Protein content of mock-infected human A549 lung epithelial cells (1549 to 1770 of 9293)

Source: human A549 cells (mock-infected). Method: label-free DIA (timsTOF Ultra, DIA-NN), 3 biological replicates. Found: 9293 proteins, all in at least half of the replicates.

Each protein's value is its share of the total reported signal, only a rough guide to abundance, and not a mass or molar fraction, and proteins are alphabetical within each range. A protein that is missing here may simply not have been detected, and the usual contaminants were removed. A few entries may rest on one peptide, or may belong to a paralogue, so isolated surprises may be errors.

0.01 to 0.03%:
gene	protein id	protein
ACADSB	P45954	Short/branched chain specific acyl-CoA dehydrogenase, mitochondrial
ACAT2	Q9BWD1	Acetyl-CoA acetyltransferase, cytosolic
ADH1C	P00326	Alcohol dehydrogenase 1C
AIMP2	Q13155	Aminoacyl tRNA synthase complex-interacting multifunctional protein 2
ANPEP	P15144	Aminopeptidase N
AP2S1	P53680	AP-2 complex subunit sigma
AP3B1	O00203	AP-3 complex subunit beta-1
ARFGEF1	Q9Y6D6	Brefeldin A-inhibited guanine nucleotide-exchange protein 1
ARPC5L	Q9BPX5	Actin-related protein 2/3 complex subunit 5-like protein
ATP1B1	P05026	Sodium/potassium-transporting ATPase subunit beta-1
ATP5PF	P18859	ATP synthase peripheral stalk subunit F6, mitochondrial
BAG3	O95817	BAG family molecular chaperone regulator 3
BICC1	Q9H694	Protein bicaudal C homolog 1
BOP1	Q14137	Ribosome biogenesis protein BOP1
BUD23	O43709	18S rRNA (guanine-N(7))-methyltransferase
CAMSAP1	Q5T5Y3	Calmodulin-regulated spectrin-associated protein 1
CAVIN2	O95810	Caveolae-associated protein 2
CCDC47	Q96A33	PAT complex subunit CCDC47
CCDC6	Q16204	Coiled-coil domain-containing protein 6
CHORDC1	Q9UHD1	Cysteine and histidine-rich domain-containing protein 1
CLIC4	Q9Y696	Chloride intracellular channel protein 4
CMAS	Q8NFW8	N-acylneuraminate cytidylyltransferase
COASY	Q13057	Bifunctional coenzyme A synthase
COPS2	P61201	COP9 signalosome complex subunit 2
CRLF3	Q8IUI8	Cytokine receptor-like factor 3
CSTF2	P33240	Cleavage stimulation factor subunit 2
CTBP2	P56545	C-terminal-binding protein 2
CTNNB1	P35222	Catenin beta-1
DARS2	Q6PI48	Aspartate--tRNA ligase, mitochondrial
DDX47	Q9H0S4	Probable ATP-dependent RNA helicase DDX47
DHCR24	Q15392	Delta(24)-sterol reductase
DHX30	Q7L2E3	ATP-dependent RNA helicase DHX30
DIAPH1	O60610	Protein diaphanous homolog 1
DNAJC1	Q96KC8	DnaJ homolog subfamily C member 1
DPM1	O60762	Dolichol-phosphate mannosyltransferase subunit 1
DSP	P15924	Desmoplakin
DYNC1LI2	O43237	Cytoplasmic dynein 1 light intermediate chain 2
EIF4B	P23588	Eukaryotic translation initiation factor 4B
EIF4E	P06730	Eukaryotic translation initiation factor 4E
ELAC2	Q9BQ52	Zinc phosphodiesterase ELAC protein 2
EMC1	Q8N766	ER membrane protein complex subunit 1
EMC4	Q5J8M3	ER membrane protein complex subunit 4
ENOPH1	Q9UHY7	Enolase-phosphatase E1
EPS8L2	Q9H6S3	Epidermal growth factor receptor kinase substrate 8-like protein 2
ERC1	Q8IUD2	ELKS/Rab6-interacting/CAST family member 1
ERMP1	Q7Z2K6	Endoplasmic reticulum metallopeptidase 1
EXOC7	Q9UPT5	Exocyst complex component 7
FAM136A	Q96C01	Protein FAM136A
FIP1L1	Q6UN15	Pre-mRNA 3'-end-processing factor FIP1
FLYWCH2	Q96CP2	FLYWCH family member 2
G3BP2	Q9UN86	Ras GTPase-activating protein-binding protein 2
GALNT2	Q10471	Polypeptide N-acetylgalactosaminyltransferase 2
GLB1	P16278	Beta-galactosidase
GNA13	Q14344	Guanine nucleotide-binding protein subunit alpha-13
GNPNAT1	Q96EK6	Glucosamine 6-phosphate N-acetyltransferase
GTF2E2	P29084	Transcription initiation factor IIE subunit beta
GYG1	P46976	Glycogenin-1
HAT1	O14929	Histone acetyltransferase type B catalytic subunit
HEXIM1	O94992	Protein HEXIM1
HIP1R	O75146	Huntingtin-interacting protein 1-related protein
HSPA14	Q0VDF9	Heat shock 70 kDa protein 14
IDH3G	P51553	Isocitrate dehydrogenase [NAD] subunit gamma, mitochondrial
IGBP1	P78318	Immunoglobulin-binding protein 1
JTB	O76095	Protein JTB
KRAS	P01116	GTPase KRas
LMCD1	Q9NZU5	LIM and cysteine-rich domains protein 1
LSM12	Q3MHD2	Protein LSM12
LSM6	P62312	U6 snRNA-associated Sm-like protein LSm6
LUC7L3	O95232	Luc7-like protein 3
LYPLA2	O95372	Acyl-protein thioesterase 2
M6PR	P20645	Cation-dependent mannose-6-phosphate receptor
MAP7	Q14244	Ensconsin
METAP2	P50579	Methionine aminopeptidase 2
MOB1A	Q9H8S9	MOB kinase activator 1A
MRPL1	Q9BYD6	Large ribosomal subunit protein uL1m
MRPL19	P49406	Large ribosomal subunit protein bL19m
MRPL24	Q96A35	Large ribosomal subunit protein uL24m
MRPL43	Q8N983	Large ribosomal subunit protein mL43
MRPL44	Q9H9J2	Large ribosomal subunit protein mL44
MRPS15	P82914	Small ribosomal subunit protein uS15m
MYCBP	Q99417	c-Myc-binding protein
NAGK	Q9UJ70	N-acetyl-D-glucosamine kinase
NDUFA12	Q9UI09	NADH dehydrogenase [ubiquinone] 1 alpha subcomplex subunit 12
NDUFA2	O43678	NADH dehydrogenase [ubiquinone] 1 alpha subcomplex subunit 2
NDUFB1	O75438	NADH dehydrogenase [ubiquinone] 1 beta subcomplex subunit 1
NDUFB4	O95168	NADH dehydrogenase [ubiquinone] 1 beta subcomplex subunit 4
NDUFB9	Q9Y6M9	NADH dehydrogenase [ubiquinone] 1 beta subcomplex subunit 9
NDUFS2	O75306	NADH dehydrogenase [ubiquinone] iron-sulfur protein 2, mitochondrial
NIT1	Q86X76	Deaminated glutathione amidase
NLE1	Q9NVX2	Notchless protein homolog 1
NOC3L	Q8WTT2	Nucleolar complex protein 3 homolog
NOMO1	Q15155	BOS complex subunit NOMO1
P4HA1	P13674	Prolyl 4-hydroxylase subunit alpha-1
PDHX	O00330	Pyruvate dehydrogenase protein X component, mitochondrial
PEX19	P40855	Peroxisomal biogenesis factor 19
PFDN1	O60925	Prefoldin subunit 1
POLR1C	O15160	DNA-directed RNA polymerases I and III subunit RPAC1
PPIE	Q9UNP9	Peptidyl-prolyl cis-trans isomerase E
PPP1R12A	O14974	Protein phosphatase 1 regulatory subunit 12A
PPP5C	P53041	Serine/threonine-protein phosphatase 5
PRKAR2A	P13861	cAMP-dependent protein kinase type II-alpha regulatory subunit
RAD50	Q92878	DNA repair protein RAD50
RALA	P11233	Ras-related protein Ral-A
RAP2B	P61225	Ras-related protein Rap-2b
RBM25	P49756	RNA-binding protein 25
RBM28	Q9NW13	RNA-binding protein 28
RCC2	Q9P258	Protein RCC2
RCN2	Q14257	Reticulocalbin-2
RFC2	P35250	Replication factor C subunit 2
RNF31	Q96EP0	E3 ubiquitin-protein ligase RNF31
RPF2	Q9H7B2	Ribosome production factor 2 homolog
RRP1	P56182	Ribosomal RNA processing protein 1 homolog A
RRP9	O43818	U3 small nucleolar RNA-interacting protein 2
RRS1	Q15050	Ribosome biogenesis regulatory protein homolog
SAFB	Q15424	Scaffold attachment factor B1
SAR1B	Q9Y6B6	Small COPII coat GTPase SAR1B
SART1	O43290	U4/U6.U5 tri-snRNP-associated protein 1
SART3	Q15020	Spliceosome associated factor 3, U4/U6 recycling protein
SDHA	P31040	Succinate dehydrogenase [ubiquinone] flavoprotein subunit, mitochondrial
SEC23B	Q15437	Protein transport protein Sec23B
SH3KBP1	Q96B97	SH3 domain-containing kinase-binding protein 1
SHTN1	A0MZ66	Shootin-1
SLC25A10	Q9UBX3	Mitochondrial dicarboxylate carrier
SMC1A	Q14683	Structural maintenance of chromosomes protein 1A
SNX12	Q9UMY4	Sorting nexin-12
SOD2	P04179	Superoxide dismutase [Mn], mitochondrial
SPAG9	O60271	C-Jun-amino-terminal kinase-interacting protein 4
SRP54	P61011	Signal recognition particle subunit SRP54
SRSF4	Q08170	Serine/arginine-rich splicing factor 4
STAG2	Q8N3U4	Cohesin subunit SA-2
STK24	Q9Y6E0	Serine/threonine-protein kinase 24
STK26	Q9P289	Serine/threonine-protein kinase 26
SUMF2	Q8NBJ7	Inactive C-alpha-formylglycine-generating enzyme 2
SURF4	O15260	Surfeit locus protein 4
TAF6L	Q9Y6J9	TAF6-like RNA polymerase II p300/CBP-associated factor-associated factor 65 kDa subunit 6L
TBCE	Q15813	Tubulin-specific chaperone E
TGFB1I1	O43294	Transforming growth factor beta-1-induced transcript 1 protein
THOC1	Q96FV9	THO complex subunit 1
TIGAR	Q9NQ88	Fructose-2,6-bisphosphatase TIGAR
TIMM44	O43615	Mitochondrial import inner membrane translocase subunit TIM44
TKFC	Q3LXA3	Triokinase/FMN cyclase
TM9SF3	Q9HD45	Transmembrane 9 superfamily member 3
TM9SF4	Q92544	Transmembrane 9 superfamily member 4
TMA7	Q9Y2S6	Translation machinery-associated protein 7
TMEM109	Q9BVC6	Voltage-gated monoatomic cation channel TMEM109
TMEM205	Q6UW68	Transmembrane protein 205
TOP2A	P11388	DNA topoisomerase 2-alpha
TPD52L1	Q16890	Tumor protein D53
TRIM16	O95361	Tripartite motif-containing protein 16
TRMT10C	Q7L0Y3	tRNA methyltransferase 10 homolog C
TUSC3	Q13454	Dolichyl-diphosphooligosaccharide--protein glycosyltransferase subunit TUSC3
TWF2	Q6IBS0	Twinfilin-2
UBQLN1	Q9UMX0	Ubiquilin-1
UCK2	Q9BZX2	Uridine-cytidine kinase 2
URB2	Q14146	Unhealthy ribosome biogenesis protein 2 homolog
VPS13C	Q709C8	Intermembrane lipid transfer protein VPS13C
VTA1	Q9NP79	Vacuolar protein sorting-associated protein VTA1 homolog
WDR44	Q5JSH3	WD repeat-containing protein 44
WDR82	Q6UXN9	WD repeat-containing protein 82
XPOT	O43592	Exportin-T
ZNF326	Q5BKZ1	DBIRD complex subunit ZNF326

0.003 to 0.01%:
symbol	protein id	name
AAMP	Q13685	Angio-associated migratory cell protein
ACBD3	Q9H3P7	Golgi resident protein GCP60
ADD1	P35611	Alpha-adducin
AP3D1	O14617	AP-3 complex subunit delta-1
ARL2	P36404	ADP-ribosylation factor-like protein 2
ASAH1	Q13510	Acid ceramidase
CHMP1B	Q7LBR1	Charged multivesicular body protein 1b
CHMP4A	Q9BY43	Charged multivesicular body protein 4a
CLPP	Q16740	ATP-dependent Clp protease proteolytic subunit, mitochondrial
CMSS1	Q9BQ75	Protein CMSS1
CPD	O75976	Carboxypeptidase D
DAP3	P51398	Small ribosomal subunit protein mS29
DRG2	P55039	Developmentally-regulated GTP-binding protein 2
DUT	P33316	Deoxyuridine 5'-triphosphate nucleotidohydrolase, mitochondrial
ECHDC1	Q9NTX5	Ethylmalonyl-CoA decarboxylase
FBXO22	Q8NEZ5	F-box only protein 22
FKBP9	O95302	Peptidyl-prolyl cis-trans isomerase FKBP9
GRSF1	Q12849	G-rich sequence factor 1
HCCS	P53701	Holocytochrome c-type synthase
HINT2	Q9BX68	Adenosine 5'-monophosphoramidase HINT2
HSP90AB2P	Q58FF8	Putative heat shock protein HSP 90-beta 2
HSPA4L	O95757	Heat shock 70 kDa protein 4L
IKBKB	O14920	Inhibitor of nuclear factor kappa-B kinase subunit beta
JPT2	Q9H910	Jupiter microtubule associated homolog 2
KGD4	P82909	Alpha-ketoglutarate dehydrogenase component 4
LRSAM1	Q6UWE0	E3 ubiquitin-protein ligase LRSAM1
MRPL40	Q9NQ50	Large ribosomal subunit protein mL40
MRPS21	P82921	Small ribosomal subunit protein bS21m
MRPS9	P82933	Small ribosomal subunit protein uS9m
MYEF2	Q9P2K5	Myelin expression factor 2
NNT	Q13423	NAD(P) transhydrogenase, mitochondrial
NUDCD1	Q96RS6	NudC domain-containing protein 1
NUP214	P35658	Nuclear pore complex protein Nup214
NUP88	Q99567	Nuclear pore complex protein Nup88
PABPC4	Q13310	Polyadenylate-binding protein 4
PAPSS1	O43252	Bifunctional 3'-phosphoadenosine 5'-phosphosulfate synthase 1
PDCD10	Q9BUL8	Programmed cell death protein 10
PRKAG1	P54619	5'-AMP-activated protein kinase subunit gamma-1
PRPF40A	O75400	Pre-mRNA-processing factor 40 homolog A
PSMB8	P28062	Proteasome subunit beta type-8
RAI14	Q9P0K7	Ankycorbin
RGPD4	Q7Z3J3	RanBP2-like and GRIP domain-containing protein 4
RPAP3	Q9H6T3	RNA polymerase II-associated protein 3
RRM2B	Q7LG56	Ribonucleoside-diphosphate reductase subunit M2 B
RSAD1	Q9HA92	Radical S-adenosyl methionine domain-containing protein 1, mitochondrial
SBDS	Q9Y3A5	Ribosome maturation protein SBDS
SBF1	O95248	Myotubularin-related protein 5
SDAD1	Q9NVU7	Protein SDA1 homolog
SEC63	Q9UGP8	Translocation protein SEC63 homolog
SF3A2	Q15428	Splicing factor 3A subunit 2
SKIC2	Q15477	Superkiller complex protein 2
SMC4	Q9NTJ3	Structural maintenance of chromosomes protein 4
SSU72	Q9NP77	RNA polymerase II subunit A C-terminal domain phosphatase SSU72
TATDN1	Q6P1N9	Deoxyribonuclease TATDN1
TBRG4	Q969Z0	FAST kinase domain-containing protein 4
TMED4	Q7Z7H5	Transmembrane emp24 domain-containing protein 4
TOM1L1	O75674	TOM1-like protein 1
TXLNA	P40222	Alpha-taxilin
TXNDC12	O95881	Thioredoxin domain-containing protein 12
UBE2H	P62256	Ubiquitin-conjugating enzyme E2 H
XPNPEP1	Q9NQW7	Xaa-Pro aminopeptidase 1